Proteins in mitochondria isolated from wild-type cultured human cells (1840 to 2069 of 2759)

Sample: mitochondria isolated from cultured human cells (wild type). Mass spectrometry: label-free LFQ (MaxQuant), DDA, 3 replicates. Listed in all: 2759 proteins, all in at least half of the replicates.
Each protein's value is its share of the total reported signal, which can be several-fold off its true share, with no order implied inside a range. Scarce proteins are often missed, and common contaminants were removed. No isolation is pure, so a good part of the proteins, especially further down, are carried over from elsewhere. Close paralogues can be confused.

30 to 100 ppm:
ABCC1 (Multidrug resistance-associated protein 1): annotated in: cell membrane and basolateral cell membrane; ABCC4 (ATP-binding cassette sub-family C member 4): annotated in: basolateral cell membrane and apical cell membrane; ACBD5 (Acyl-CoA-binding domain-containing protein 5): annotated in: peroxisome; ACP2 (Lysosomal acid phosphatase): annotated in: lysosome; ADNP (Activity-dependent neuroprotector homeobox protein): annotated in: nucleus and chromosome; ADSS2 (Adenylosuccinate synthetase isozyme 2): annotated in: cytoplasm and mitochondrion; AGPAT5 (1-acyl-sn-glycerol-3-phosphate acyltransferase epsilon): annotated in: endoplasmic reticulum and nucleus; AIDA (Axin interactor, dorsalization-associated protein).
ANXA7 (Annexin A7); APLP2 (Amyloid beta precursor like protein 2): annotated in: cell membrane and nucleus; ARMC1 (Armadillo repeat-containing protein 1): annotated in: cytoplasm and mitochondrion; ATP6V1F (V-type proton ATPase subunit F): annotated in: cytoplasmic vesicle and secretory vesicle; ATP6V1G1 (V-type proton ATPase subunit G 1): annotated in: apical cell membrane; AUP1 (Lipid droplet-regulating VLDL assembly factor AUP1): annotated in: endoplasmic reticulum and lipid droplet; BET1 (BET1 homolog): annotated in: endoplasmic reticulum and Golgi; BRD4 (Bromodomain-containing protein 4): annotated in: nucleus and chromosome.
BZW1 (eIF5-mimic protein 2); CCDC86 (Coiled-coil domain-containing protein 86): annotated in: nucleus and chromosome; CDC37 (Hsp90 co-chaperone Cdc37): annotated in: cytoplasm; CDK5RAP1 (Mitochondrial tRNA methylthiotransferase CDK5RAP1): annotated in: mitochondrion; CHAF1A (Chromatin assembly factor 1 subunit A): annotated in: nucleus; CHAF1B (Chromatin assembly factor 1 subunit B): annotated in: nucleus and cytoplasm; CHCHD6 (MICOS complex subunit MIC25): annotated in: mitochondrion; CHERP (Calcium homeostasis endoplasmic reticulum protein): annotated in: cytoplasm and perinuclear region.
CHLSN (Protein cholesin): annotated in: secreted; CHTOP (Chromatin target of PRMT1 protein): annotated in: nucleus and nucleolus; CKS1B (Cyclin-dependent kinases regulatory subunit 1); CLUH (Clustered mitochondria protein homolog): annotated in: cytoplasm and cytoplasmic granule; COA1 (Cytochrome c oxidase assembly factor 1 homolog): annotated in: mitochondrion; COA4 (Cytochrome c oxidase assembly factor 4 homolog, mitochondrial): annotated in: mitochondrion; COPB1 (Coatomer subunit beta): annotated in: cytoplasm and Golgi; COX19 (Cytochrome c oxidase assembly protein COX19): annotated in: cytoplasm and cytosol.
CPSF2 (Cleavage and polyadenylation specificity factor subunit 2): annotated in: nucleus; CSTF2T (Cleavage stimulation factor subunit 2 tau variant): annotated in: nucleus; CSTF3 (Cleavage stimulation factor subunit 3): annotated in: nucleus; CTCF (Transcriptional repressor CTCF): annotated in: nucleus and nucleoplasm; CUL4A (Cullin-4A); CYFIP1 (Cytoplasmic FMR1-interacting protein 1): annotated in: cytoplasm and perinuclear region; DDX19A/DDX19B (ATP-dependent RNA helicase DDX19A): annotated in: cytoplasm and nucleus; DDX27 (Probable ATP-dependent RNA helicase DDX27): annotated in: nucleus and nucleolus.
DDX42 (ATP-dependent RNA helicase DDX42): annotated in: cytoplasm and nucleus; DIS3 (Exosome complex exonuclease RRP44): annotated in: cytoplasm and nucleus; DNAAF5 (Dynein axonemal assembly factor 5): annotated in: cytoplasm and dynein axonemal particle; DNAJA2 (DnaJ homolog subfamily A member 2): annotated in: membrane; DNAJC1 (DnaJ homolog subfamily C member 1): annotated in: endoplasmic reticulum and nucleus; DNAJC3 (DnaJ homolog subfamily C member 3): annotated in: endoplasmic reticulum; DNAJC7 (DnaJ homolog subfamily C member 7): annotated in: cytoplasm and nucleus; DOLPP1 (Dolichyldiphosphatase 1): annotated in: endoplasmic reticulum.
DPF2 (Zinc finger protein ubi-d4): annotated in: nucleus and cytoplasm; DST (Dystonin): annotated in: cytoplasm and cytoskeleton; EBNA1BP2 (Probable rRNA-processing protein EBP2): annotated in: nucleus and nucleolus; EHMT2 (Histone-lysine N-methyltransferase EHMT2): annotated in: nucleus and chromosome; EIF3D (Eukaryotic translation initiation factor 3 subunit D): annotated in: cytoplasm; EIF3H (Eukaryotic translation initiation factor 3 subunit H): annotated in: cytoplasm; EMG1 (Ribosomal RNA small subunit methyltransferase NEP1): annotated in: nucleus and nucleolus; EPN1 (Epsin-1): annotated in: cytoplasm and cell membrane.
EXOC4 (Exocyst complex component 4): annotated in: midbody and midbody ring; EXOC7 (Exocyst complex component 7): annotated in: cytoplasm and cytosol; FLVCR1 (Choline/ethanolamine transporter FLVCR1): annotated in: cell membrane and mitochondrion; FTSJ3 (pre-rRNA 2'-O-ribose RNA methyltransferase FTSJ3): annotated in: nucleus and nucleolus; GABPA (GA-binding protein alpha chain): annotated in: nucleus; GATAD2B (Transcriptional repressor p66-beta): annotated in: nucleus and chromosome; GATB (Glutamyl-tRNA(Gln) amidotransferase subunit B, mitochondrial): annotated in: mitochondrion; GBA1 (Lysosomal acid glucosylceramidase): annotated in: lysosome.
GBF1 (Golgi-specific brefeldin A-resistance guanine nucleotide exchange factor 1): annotated in: Golgi and endoplasmic reticulum; GDAP1 (Ganglioside-induced differentiation-associated protein 1): annotated in: mitochondrion and cytoplasm; GDPD1 (Lysophospholipase D GDPD1): annotated in: cytoplasm and membrane; GJA1 (Gap junction alpha-1 protein): annotated in: cell membrane and cell junction; GNAI1 (Guanine nucleotide-binding protein G(i) subunit alpha-1): annotated in: nucleus and cytoplasm; GNPNAT1 (Glucosamine 6-phosphate N-acetyltransferase): annotated in: Golgi and endosome membrane; GSK3A (Glycogen synthase kinase-3 alpha); GSTO1 (Glutathione S-transferase omega-1): annotated in: cytoplasm and cytosol.
GTF2F1 (General transcription factor IIF subunit 1): annotated in: nucleus; GTF3C1 (General transcription factor 3C polypeptide 1): annotated in: nucleus; HDGFL3/HDGFL2 (Hepatoma-derived growth factor-related protein 3): annotated in: nucleus; HLA-B (HLA class I histocompatibility antigen, B alpha chain): annotated in: cell membrane and endoplasmic reticulum; HSD17B8 ((3R)-3-hydroxyacyl-CoA dehydrogenase): annotated in: mitochondrion; HSDL1 (Inactive hydroxysteroid dehydrogenase-like protein 1): annotated in: mitochondrion; HSPA4L (Heat shock 70 kDa protein 4L): annotated in: cytoplasm and nucleus; HTATIP2 (Protein HTATIP2): annotated in: cytoplasm.
HUWE1 (E3 ubiquitin-protein ligase HUWE1): annotated in: cytoplasm and nucleus; ILK (Scaffold protein ILK): annotated in: cell junction and focal adhesion; IMPDH2 (Inosine-5'-monophosphate dehydrogenase 2): annotated in: cytoplasm and nucleus; INF2 (Inverted formin-2): annotated in: cytoplasm and perinuclear region; ITSN1 (Intersectin-1): annotated in: endomembrane system and synapse; KCTD12 (BTB/POZ domain-containing protein KCTD12): annotated in: presynaptic cell membrane and postsynaptic cell membrane; KDM1A (Lysine-specific histone demethylase 1A): annotated in: nucleus and chromosome; KDSR (3-ketodihydrosphingosine reductase): annotated in: endoplasmic reticulum.
KIAA2013 (Uncharacterized protein KIAA2013): annotated in: membrane; KIF2A (Kinesin-like protein KIF2A): annotated in: cytoplasm and cytoskeleton; KLC2 (Kinesin light chain 2): annotated in: cytoplasm and cytoskeleton; KRR1 (KRR1 small subunit processome component homolog): annotated in: nucleus and nucleolus; LARP4B (La-related protein 4B): annotated in: cytoplasm and cytosol; LIMS1/LIMS2 (LIM and senescent cell antigen-like-containing domain protein 1): annotated in: cell junction and focal adhesion; LMF2 (Lipase maturation factor 2): annotated in: endoplasmic reticulum; LRRC1 (Leucine-rich repeat-containing protein 1): annotated in: cytoplasm and membrane.
LRWD1 (Leucine-rich repeat and WD repeat-containing protein 1): annotated in: nucleus and chromosome; LSM14A (Protein LSM14 homolog A): annotated in: cytoplasm and p-body; LYAR (Cell growth-regulating nucleolar protein): annotated in: nucleus and nucleolus; LYRM2 (LYR motif-containing protein 2): annotated in: mitochondrion; MAGT1 (Dolichyl-diphosphooligosaccharide--protein glycosyltransferase subunit MAGT1): annotated in: cell membrane and endoplasmic reticulum; MAN2A1 (Alpha-mannosidase 2): annotated in: Golgi; MAP2K1 (Dual specificity mitogen-activated protein kinase kinase 1): annotated in: cytoplasm and cytoskeleton; MAP2K2 (Dual specificity mitogen-activated protein kinase kinase 2): annotated in: cytoplasm and membrane.
MCM2 (DNA replication licensing factor MCM2): annotated in: nucleus and chromosome; MDH1 (Malate dehydrogenase, cytoplasmic): annotated in: cytoplasm and cytosol; MET (Hepatocyte growth factor receptor): annotated in: membrane and secreted; METTL15 (12S rRNA N(4)-cytidine methyltransferase METTL15): annotated in: mitochondrion; MGMT (Methylated-DNA--protein-cysteine methyltransferase): annotated in: nucleus; MOB1A/MOB1B (MOB kinase activator 1A); MPP1 (55 kDa erythrocyte membrane protein): annotated in: cell membrane and cell projection; MRPL2 (Large ribosomal subunit protein uL2m): annotated in: mitochondrion.
MRPS12 (Small ribosomal subunit protein uS12m): annotated in: mitochondrion; MRPS33 (Small ribosomal subunit protein mS33): annotated in: mitochondrion; MRS2 (Magnesium transporter MRS2 homolog, mitochondrial): annotated in: mitochondrion; MSI2 (RNA-binding protein Musashi homolog 2): annotated in: cytoplasm; MSMO1 (Methylsterol monooxygenase 1): annotated in: endoplasmic reticulum; MTOR (Serine/threonine-protein kinase mTOR): annotated in: lysosome and endoplasmic reticulum; NCAPD3 (Condensin-2 complex subunit D3): annotated in: nucleus; NCAPG (Condensin complex subunit 3): annotated in: nucleus and cytoplasm.
NCAPH (Condensin complex subunit 2): annotated in: nucleus and cytoplasm; NCR3LG1 (Natural cytotoxicity triggering receptor 3 ligand 1): annotated in: cell membrane; NDUFB3 (NADH dehydrogenase [ubiquinone] 1 beta subcomplex subunit 3): annotated in: mitochondrion; NEU1 (Sialidase-1): annotated in: lysosome and cell membrane; NF2 (Merlin): annotated in: cell projection and filopodium membrane; NPLOC4 (Nuclear protein localization protein 4 homolog): annotated in: cytoplasm and cytosol; NUP153 (Nuclear pore complex protein Nup153): annotated in: nucleus and nuclear pore complex; OPA3 (Optic atrophy 3 protein): annotated in: mitochondrion.
ORC5 (Origin recognition complex subunit 5): annotated in: nucleus and chromosome; PAK4 (Serine/threonine-protein kinase PAK 4): annotated in: cytoplasm; PAWR (PRKC apoptosis WT1 regulator protein): annotated in: cytoplasm and nucleus; PEX3 (Peroxisomal biogenesis factor 3): annotated in: peroxisome; PISD (Phosphatidylserine decarboxylase proenzyme, mitochondrial): annotated in: mitochondrion and cytoplasm; PLCB3 (1-phosphatidylinositol 4,5-bisphosphate phosphodiesterase beta-3): annotated in: cytoplasm and membrane; PLK1 (Serine/threonine-protein kinase PLK1): annotated in: nucleus and chromosome; POGLUT2 (Protein O-glucosyltransferase 2): annotated in: endoplasmic reticulum.
POLDIP3 (Polymerase delta-interacting protein 3): annotated in: nucleus and cytoplasm; POLR1E (DNA-directed RNA polymerase I subunit RPA49): annotated in: nucleus and nucleolus; POLR2B (DNA-directed RNA polymerase II subunit RPB2): annotated in: nucleus; PPFIA1 (Liprin-alpha-1): annotated in: cytoplasm and cell cortex; PPID (Peptidyl-prolyl cis-trans isomerase D): annotated in: cytoplasm and nucleus; PPOX (Protoporphyrinogen oxidase): annotated in: mitochondrion; PRC1 (Protein regulator of cytokinesis 1): annotated in: nucleus and cytoplasm; PRKACA/PRKACB (cAMP-dependent protein kinase catalytic subunit alpha): annotated in: cytoplasm and cell membrane.
PSMA1 (Proteasome subunit alpha type-1): annotated in: cytoplasm and nucleus; PSMB1 (Proteasome subunit beta type-1): annotated in: cytoplasm and nucleus; PSMC3 (26S proteasome regulatory subunit 6A): annotated in: cytoplasm and nucleus; PSMC6 (26S proteasome regulatory subunit 10B): annotated in: cytoplasm and nucleus; PSMD11 (26S proteasome non-ATPase regulatory subunit 11): annotated in: nucleus and cytoplasm; PWP2 (Periodic tryptophan protein 2 homolog): annotated in: nucleus and nucleolus; RAB34 (Ras-related protein Rab-34): annotated in: cytoplasm and Golgi; RBM42 (RNA-binding protein 42): annotated in: nucleus and cytoplasm.
RFC5 (Replication factor C subunit 5): annotated in: nucleus; RTN4IP1 (NAD(P)H oxidoreductase RTN4IP1, mitochondrial): annotated in: mitochondrion; SCPEP1 (Retinoid-inducible serine carboxypeptidase): annotated in: secreted; SDHAF3 (Succinate dehydrogenase assembly factor 3, mitochondrial): annotated in: mitochondrion; SF3B4 (Splicing factor 3B subunit 4): annotated in: nucleus; SKIC2 (Superkiller complex protein 2): annotated in: nucleus and cytoplasm; SLC25A17 (Peroxisomal membrane protein PMP34): annotated in: cytoplasm and peroxisome; SLC39A10 (Zinc transporter ZIP10): annotated in: cell membrane and apical cell membrane.
SLK (STE20-like serine/threonine-protein kinase): annotated in: cytoplasm; SMAD4 (Mothers against decapentaplegic homolog 4): annotated in: cytoplasm and nucleus; SMN1 (Survival motor neuron protein): annotated in: nucleus and gem; SNX1 (Sorting nexin-1): annotated in: endosome membrane and Golgi; SNX27 (Sorting nexin-27): annotated in: early endosome membrane and cytoplasm; SRGAP2 (SLIT-ROBO Rho GTPase-activating protein 2): annotated in: cell membrane and cell projection; STAT3 (Signal transducer and activator of transcription 3): annotated in: cytoplasm and nucleus; SUN2 (SUN domain-containing protein 2): annotated in: nucleus and endosome membrane.
SVIL (Supervillin): annotated in: cell membrane and cytoplasm; SYNE2 (Nesprin-2): annotated in: nucleus and sarcoplasmic reticulum membrane; TBCE (Tubulin-specific chaperone E): annotated in: cytoplasm and cytoskeleton; THEM6 (Protein THEM6): annotated in: secreted; THOC5 (THO complex subunit 5): annotated in: nucleus and cytoplasm; TIMM29 (Mitochondrial import inner membrane translocase subunit Tim29): annotated in: mitochondrion; TMBIM6 (Bax inhibitor 1): annotated in: endoplasmic reticulum; TMED5 (Transmembrane emp24 domain-containing protein 5): annotated in: endoplasmic reticulum and Golgi.
TMOD3 (Tropomodulin-3): annotated in: cytoplasm and cytoskeleton; TMT1A (Thiol S-methyltransferase TMT1A): annotated in: lipid droplet and endoplasmic reticulum; TPBG (Trophoblast glycoprotein): annotated in: cell membrane; TPD52 (Tumor protein D52); TPX2 (Targeting protein for Xklp2): annotated in: nucleus and cytoplasm; TRIAP1 (TP53-regulated inhibitor of apoptosis 1): annotated in: mitochondrion; TRIR (Telomerase RNA component interacting RNase); TVP23C/TVP23B (Golgi apparatus membrane protein TVP23 homolog C): annotated in: membrane.
TXNDC15 (Thioredoxin domain-containing protein 15): annotated in: cell projection and cilium membrane; U2SURP (U2 snRNP-associated SURP motif-containing protein): annotated in: nucleus; UBE2T (Ubiquitin-conjugating enzyme E2 T): annotated in: nucleus; UFD1 (Ubiquitin recognition factor in ER-associated degradation protein 1): annotated in: nucleus and cytoplasm; UFM1 (Ubiquitin-fold modifier 1): annotated in: nucleus and cytoplasm; VAMP7 (Vesicle-associated membrane protein 7): annotated in: cytoplasmic vesicle and secretory vesicle membrane; VPS13A (Intermembrane lipid transfer protein VPS13A): annotated in: mitochondrion and endoplasmic reticulum; VPS45 (Vacuolar protein sorting-associated protein 45): annotated in: Golgi and endosome membrane.
WARS1 (Tryptophan--tRNA ligase, cytoplasmic): annotated in: cytoplasm; WDR77 (Methylosome protein WDR77): annotated in: nucleus and cytoplasm; WIZ (Protein Wiz): annotated in: nucleus; XPO5 (Exportin-5): annotated in: nucleus and cytoplasm; YBEY (Endoribonuclease YbeY): annotated in: nucleus; ZC3H14 (Zinc finger CCCH domain-containing protein 14): annotated in: nucleus and cytoplasm.

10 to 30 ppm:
ADGRL2 (Adhesion G protein-coupled receptor L2): annotated in: postsynaptic cell membrane; CACNA2D1 (Voltage-dependent calcium channel subunit alpha-2/delta-1): annotated in: membrane and cell membrane; CDS2 (Phosphatidate cytidylyltransferase 2): annotated in: endoplasmic reticulum; CHMP6 (Charged multivesicular body protein 6): annotated in: endomembrane system and endosome membrane; DDAH1 (N(G),N(G)-dimethylarginine dimethylaminohydrolase 1); EIF2AK2 (Interferon-induced, double-stranded RNA-activated protein kinase): annotated in: cytoplasm and nucleus; ERGIC1 (Endoplasmic reticulum-Golgi intermediate compartment protein 1): annotated in: endoplasmic reticulum and Golgi; FABP5 (Fatty acid-binding protein 5): annotated in: cytoplasm and nucleus; HBS1L (HBS1-like protein): annotated in: cytoplasm; INTS14 (Integrator complex subunit 14): annotated in: nucleus; KIF2C (Kinesin-like protein KIF2C): annotated in: cytoplasm and cytoskeleton; LIN7A (Protein lin-7 homolog A): annotated in: cell membrane and basolateral cell membrane; MT-ND4 (NADH-ubiquinone oxidoreductase chain 4): annotated in: mitochondrion; NDUFAF5 (Arginine-hydroxylase NDUFAF5, mitochondrial): annotated in: mitochondrion; OMA1 (Metalloendopeptidase OMA1, mitochondrial): annotated in: mitochondrion; PDPR (Pyruvate dehydrogenase phosphatase regulatory subunit, mitochondrial): annotated in: mitochondrion; PLOD2 (Procollagen-lysine,2-oxoglutarate 5-dioxygenase 2): annotated in: rough endoplasmic reticulum membrane; POGZ (Pogo transposable element with ZNF domain): annotated in: nucleus and chromosome; PPP1R8 (Nuclear inhibitor of protein phosphatase 1): annotated in: nucleus and cytoplasm; PQBP1 (Polyglutamine-binding protein 1): annotated in: nucleus and cytoplasmic granule; PSMA2 (Proteasome subunit alpha type-2): annotated in: cytoplasm and nucleus; PTPN9 (Tyrosine-protein phosphatase non-receptor type 9): annotated in: cytoplasm; QPCTL (Glutaminyl-peptide cyclotransferase-like protein): annotated in: Golgi; RAB12 (Ras-related protein Rab-12): annotated in: recycling endosome membrane and lysosome; RPA2 (Replication protein A 32 kDa subunit): annotated in: nucleus and pml body; RRAS2 (Ras-related protein R-Ras2): annotated in: cell membrane and Golgi; SNRPB2 (U2 small nuclear ribonucleoprotein B''): annotated in: nucleus.
SRP54 (Signal recognition particle subunit SRP54): annotated in: nucleus and cytoplasm; SRRM1 (Serine/arginine repetitive matrix protein 1): annotated in: nucleus; SYAP1 (Synapse-associated protein 1): annotated in: cytoplasm and perinuclear region; TRNT1 (CCA tRNA nucleotidyltransferase 1, mitochondrial): annotated in: mitochondrion and cytoplasm; ZNF787 (Zinc finger protein 787): annotated in: nucleus.